Title: CTHT_0068500 – CCR4-Not complex 3'-5'-exoribonuclease subunit Ccr4, Chaetomium thermophilum

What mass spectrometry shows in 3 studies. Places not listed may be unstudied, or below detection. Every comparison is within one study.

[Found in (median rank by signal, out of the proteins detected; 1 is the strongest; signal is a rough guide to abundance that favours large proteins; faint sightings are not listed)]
- mycelium  #830 of 3700 (1 study)
- cultured cells  #1400 of 5000 (1 study)

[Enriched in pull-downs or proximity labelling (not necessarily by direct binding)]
- SND3-TwinStrep/CCDC47-FLAG pull-down vs wild-type control pull-down, both in the ribosome-pellet fraction, in ribosome-pellet fraction of anti-FLAG pull-downs from Chaetomium thermophilum membranes: 2.2× (n=4)